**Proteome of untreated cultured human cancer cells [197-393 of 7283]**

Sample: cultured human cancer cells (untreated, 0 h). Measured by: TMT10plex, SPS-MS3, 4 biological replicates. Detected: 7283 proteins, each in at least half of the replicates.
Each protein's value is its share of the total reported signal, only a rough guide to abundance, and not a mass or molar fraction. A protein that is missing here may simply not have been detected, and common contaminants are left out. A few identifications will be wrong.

symbol,accession,name,share (ppm)
FKBP4,Q02790,Peptidyl-prolyl cis-trans isomerase FKBP4,710
MACROH2A2,Q9P0M6,Core histone macro-H2A.2,710
RPL4,P36578,Large ribosomal subunit protein uL4,710
GANAB,Q14697,Neutral alpha-glucosidase AB,710
CNPY4,Q8N129,Protein canopy homolog 4,710
RPL8,P62917,Large ribosomal subunit protein uL2,700
CALD1,Q05682,Caldesmon,700
RPLP0,P05388,Large ribosomal subunit protein uL10,700
HUWE1,Q7Z6Z7,E3 ubiquitin-protein ligase HUWE1,690
PFKM,P08237,"ATP-dependent 6-phosphofructokinase, muscle type",690
DNM2,P50570,Dynamin-2,680
HNRNPC,G3V4W0,Heterogeneous nuclear ribonucleoprotein C,680
GMPS,P49915,GMP synthase [glutamine-hydrolyzing],680
XRCC5,P13010,X-ray repair cross-complementing protein 5,680
CAND1,Q86VP6,Cullin-associated NEDD8-dissociated protein 1,680
CKAP5,Q14008,Cytoskeleton-associated protein 5,670
SMC2,O95347,Structural maintenance of chromosomes protein 2,670
SF3A1,Q15459,Splicing factor 3A subunit 1,670
EIF2S1,P05198,Eukaryotic translation initiation factor 2 subunit 1,670
MCM4,P33991,DNA replication licensing factor MCM4,670
DHX9,Q08211,ATP-dependent RNA helicase A,660
PGAM1,P18669,Phosphoglycerate mutase 1,660
BAZ1B,Q9UIG0,Tyrosine-protein kinase BAZ1B,660
NHERF1,O14745,Na(+)/H(+) exchange regulatory cofactor NHE-RF1,660
TALDO1,P37837,Transaldolase,660
EEA1,Q15075,Early endosome antigen 1,650
RPS16,P62249,Small ribosomal subunit protein uS9,650
RBM14,Q96PK6,RNA-binding protein 14,650
GOLGB1,Q14789,Golgin subfamily B member 1,650
MCM3,P25205,DNA replication licensing factor MCM3,650
CKB,P12277,Creatine kinase B-type,640
STMN1,P16949,Stathmin,640
TP53BP1,Q12888,TP53-binding protein 1,640
MAP4,P27816,Microtubule-associated protein 4,640
PNN,Q9H307,Pinin,640
PABPC1/PABPC3,P11940,Polyadenylate-binding protein 1,630
SEPTIN7,Q16181,Septin-7,630
EIF5B,O60841,Eukaryotic translation initiation factor 5B,620
RPS15A,P62244,Small ribosomal subunit protein uS8,620
RANBP2,P49792,E3 SUMO-protein ligase RanBP2,620
DPYSL2,Q16555,Dihydropyrimidinase-related protein 2,620
HNRNPAB,Q99729,Heterogeneous nuclear ribonucleoprotein A/B,620
NPEPPS,P55786,Puromycin-sensitive aminopeptidase,620
DNMT1,P26358,DNA (cytosine-5)-methyltransferase 1,610
HMGB2,P26583,High mobility group protein B2,610
HNRNPH1,P31943,Heterogeneous nuclear ribonucleoprotein H,610
ERP44,Q9BS26,Endoplasmic reticulum resident protein 44,610
GARS1,P41250,Glycine--tRNA ligase,610
ATXN2L,Q8WWM7,Ataxin-2-like protein,610
ACACA,Q13085,Acetyl-CoA carboxylase 1,610
PDCD11,Q14690,Protein RRP5 homolog,600
DDX46,A0A0C4DG89,Probable ATP-dependent RNA helicase DDX46,600
COPA,P53621,Coatomer subunit alpha,600
UACA,Q9BZF9,Uveal autoantigen with coiled-coil domains and ankyrin repeats,600
CKAP4,Q07065,Cytoskeleton-associated protein 4,600
ARMC9,Q7Z3E5,LisH domain-containing protein ARMC9,600
RPL12,P30050,Large ribosomal subunit protein uL11,600
EIF3B,P55884,Eukaryotic translation initiation factor 3 subunit B,600
SERBP1,Q8NC51,SERPINE1 mRNA-binding protein 1,600
GSTP1,P09211,Glutathione S-transferase P,590
SMC1A,Q14683,Structural maintenance of chromosomes protein 1A,590
COPB1,P53618,Coatomer subunit beta,590
SRRT,Q9BXP5,Serrate RNA effector molecule homolog,590
PHGDH,O43175,D-3-phosphoglycerate dehydrogenase,590
AIFM1,O95831,"Apoptosis-inducing factor 1, mitochondrial",580
SUMO2,P61956,Small ubiquitin-related modifier 2,580
RPL7,P18124,Large ribosomal subunit protein uL30,580
HSD17B4,P51659,Peroxisomal multifunctional enzyme type 2,580
DDX23,Q9BUQ8,Probable ATP-dependent RNA helicase DDX23,580
USP7,Q93009,Ubiquitin carboxyl-terminal hydrolase 7,570
SUCLG1,P53597,"Succinate--CoA ligase [ADP/GDP-forming] subunit alpha, mitochondrial",570
MCM6,Q14566,DNA replication licensing factor MCM6,570
MACROH2A1,O75367,Core histone macro-H2A.1,570
IMPDH2,P12268,Inosine-5'-monophosphate dehydrogenase 2,570
DDX17,Q92841,Probable ATP-dependent RNA helicase DDX17,570
ACO2,Q99798,"Aconitate hydratase, mitochondrial",570
KIF5B,P33176,Kinesin-1 heavy chain,570
THRAP3,Q9Y2W1,Thyroid hormone receptor-associated protein 3,570
EML4,Q9HC35,Echinoderm microtubule-associated protein-like 4,570
RPL13A,P40429,Large ribosomal subunit protein uL13,570
SMCHD1,A6NHR9,Structural maintenance of chromosomes flexible hinge domain-containing protein 1,570
RPS24,P62847,Small ribosomal subunit protein eS24,570
GLRX3,O76003,Glutaredoxin-3,560
ARCN1,P48444,Coatomer subunit delta,560
CSE1L,P55060,Exportin-2,560
YWHAZ,P63104,14-3-3 protein zeta/delta,560
RPL9,P32969,Large ribosomal subunit protein uL6,560
DDX3X,O00571,ATP-dependent RNA helicase DDX3X,560
HSPH1,Q92598,Heat shock protein 105 kDa,560
TCEA1,P23193,Transcription elongation factor A protein 1,560
P4HA1,P13674,Prolyl 4-hydroxylase subunit alpha-1,560
ANXA5,P08758,Annexin A5,550
TPM3,J3KN67,Tropomyosin 3,550
EIF4G2,D3DQV9,Eukaryotic translation initiation factor 4 gamma 2,550
RPS9,P46781,Small ribosomal subunit protein uS4,550
EFTUD2,Q15029,116 kDa U5 small nuclear ribonucleoprotein component,550
PCK2,Q16822,"Phosphoenolpyruvate carboxykinase [GTP], mitochondrial",550
ALDH1L2,Q3SY69,Mitochondrial 10-formyltetrahydrofolate dehydrogenase,540
DLD,P09622,"Dihydrolipoyl dehydrogenase, mitochondrial",540
TUFM,P49411,"Elongation factor Tu, mitochondrial",540
NUCB2,P80303,Nucleobindin-2,540
NUDC,Q9Y266,Nuclear migration protein nudC,540
RAD50,Q92878,DNA repair protein RAD50,540
POLR2E,P19388,"DNA-directed RNA polymerases I, II, and III subunit RPABC1",540
CORO1B,Q9BR76,Coronin-1B,540
MRPS25,P82663,Small ribosomal subunit protein mS25,540
STRAP,Q9Y3F4,Serine-threonine kinase receptor-associated protein,540
RPL13,P26373,Large ribosomal subunit protein eL13,540
PABPC4,Q13310,Polyadenylate-binding protein 4,540
CCT3,P49368,T-complex protein 1 subunit gamma,540
PFAS,O15067,Phosphoribosylformylglycinamidine synthase,530
TBCA,O75347,Tubulin-specific chaperone A,530
DSTN,P60981,Destrin,530
LMNB2,Q03252,Lamin-B2,530
CHERP,Q8IWX8,Calcium homeostasis endoplasmic reticulum protein,530
TARS1,P26639,"Threonine--tRNA ligase 1, cytoplasmic",520
TOP2A,P11388,DNA topoisomerase 2-alpha,520
TCP1,P17987,T-complex protein 1 subunit alpha,520
TPP2,P29144,Tripeptidyl-peptidase 2,520
FSCN1,Q16658,Fascin,520
WARS1,P23381,"Tryptophan--tRNA ligase, cytoplasmic",510
YWHAG,P61981,14-3-3 protein gamma,510
TXNDC5,Q8NBS9,Thioredoxin domain-containing protein 5,510
TRAP1,Q12931,"Heat shock protein 75 kDa, mitochondrial",510
NOLC1,A0A0A0MRM9,Nucleolar and coiled-body phosphoprotein 1,510
SNRPA1,P09661,U2 small nuclear ribonucleoprotein A',510
SRRM2,Q9UQ35,Serine/arginine repetitive matrix protein 2,510
MSH6,P52701,DNA mismatch repair protein Msh6,510
SMARCA5,O60264,SWI/SNF-related matrix-associated actin-dependent regulator of chromatin subfamily A member 5,510
CTTN,Q14247,Src substrate cortactin,510
ANK3,Q12955,Ankyrin-3,510
KDM3B,Q7LBC6,Lysine-specific demethylase 3B,510
ETFA,P13804,"Electron transfer flavoprotein subunit alpha, mitochondrial",510
METAP2,P50579,Methionine aminopeptidase 2,510
IGF2BP3,O00425,Insulin-like growth factor 2 mRNA-binding protein 3,510
LRRC47,Q8N1G4,Leucine-rich repeat-containing protein 47,510
RPL32,P62910,Large ribosomal subunit protein eL32,510
SEPTIN11,Q9NVA2,Septin-11,500
PARK7,Q99497,Parkinson disease protein 7,500
ARPC2,O15144,Actin-related protein 2/3 complex subunit 2,500
NSF,P46459,Vesicle-fusing ATPase,500
PES1,O00541,Pescadillo homolog,500
EDF1,O60869,Endothelial differentiation-related factor 1,500
KARS1,Q15046,Lysine--tRNA ligase,500
ACIN1,Q9UKV3,Apoptotic chromatin condensation inducer in the nucleus,500
TRA2B,P62995,Transformer-2 protein homolog beta,500
YBX3,P16989,Y-box-binding protein 3,500
TXLNA,P40222,Alpha-taxilin,500
CCT4,P50991,T-complex protein 1 subunit delta,490
RPL26,P61254,Large ribosomal subunit protein uL24,490
RARS1,P54136,"Arginine--tRNA ligase, cytoplasmic",490
PSMD3,O43242,26S proteasome non-ATPase regulatory subunit 3,490
VARS1,P26640,Valine--tRNA ligase,490
RPL10A,P62906,Large ribosomal subunit protein uL1,490
PGD,P52209,"6-phosphogluconate dehydrogenase, decarboxylating",490
SHMT2,P34897,"Serine hydroxymethyltransferase, mitochondrial",490
NAA50,Q9GZZ1,N-alpha-acetyltransferase 50,490
PPID,Q08752,Peptidyl-prolyl cis-trans isomerase D,480
MYL6,P60660,Myosin light polypeptide 6,480
ITGAV,P06756,Integrin alpha-V,480
RRM1,P23921,Ribonucleoside-diphosphate reductase large subunit,480
PREP,P48147,Prolyl endopeptidase,480
MCM7,P33993,DNA replication licensing factor MCM7,480
EIF3I,Q13347,Eukaryotic translation initiation factor 3 subunit I,480
GSPT2,Q8IYD1,Eukaryotic peptide chain release factor GTP-binding subunit ERF3B,480
BCLAF1,Q9NYF8,Bcl-2-associated transcription factor 1,470
SUPT16H,Q9Y5B9,FACT complex subunit SPT16,470
RPL18A,Q02543,Large ribosomal subunit protein eL20,470
SNRNP200,O75643,U5 small nuclear ribonucleoprotein 200 kDa helicase,470
RBMX,P38159,"RNA-binding motif protein, X chromosome",470
TRIM25,Q14258,E3 ubiquitin/ISG15 ligase TRIM25,470
FUBP1,Q96AE4,Far upstream element-binding protein 1,470
PPAT,Q06203,Amidophosphoribosyltransferase,470
H1-0,P07305,Histone H1.0,470
SNRPB/SNRPN,P14678,Small nuclear ribonucleoprotein-associated proteins B and B',470
SF3B1,O75533,Splicing factor 3B subunit 1,470
SEPTIN2,Q15019,Septin-2,460
H1-5,P16401,Histone H1.5,460
PTPN11,Q06124,Tyrosine-protein phosphatase non-receptor type 11,460
PSME1,Q06323,Proteasome activator complex subunit 1,460
CNN2,Q99439,Calponin-2,460
RPL10,P27635,Large ribosomal subunit protein uL16,460
EPB41,P11171,Protein 4.1,460
PPP1R12A,O14974,Protein phosphatase 1 regulatory subunit 12A,460
CCAR1,Q8IX12,Cell division cycle and apoptosis regulator protein 1,460
AHCTF1,Q8WYP5,Protein ELYS,460
ACTN1,P12814,Alpha-actinin-1,460
DNAJA1,P31689,DnaJ homolog subfamily A member 1,460
TPM1,Q6ZN40,Tropomyosin 1,460
ABCF2,Q9UG63,ATP-binding cassette sub-family F member 2,460
QARS1,P47897,Glutamine--tRNA ligase,460
SRP72,O76094,Signal recognition particle subunit SRP72,460
VDAC2,P45880,Non-selective voltage-gated ion channel VDAC2,460
UQCRC2,P22695,"Cytochrome b-c1 complex subunit 2, mitochondrial",460
ABCF1,Q8NE71,ATP-binding cassette sub-family F member 1,450
ECPAS,Q5VYK3,Proteasome adapter and scaffold protein ECM29,450
HNRNPR,O43390,Heterogeneous nuclear ribonucleoprotein R,450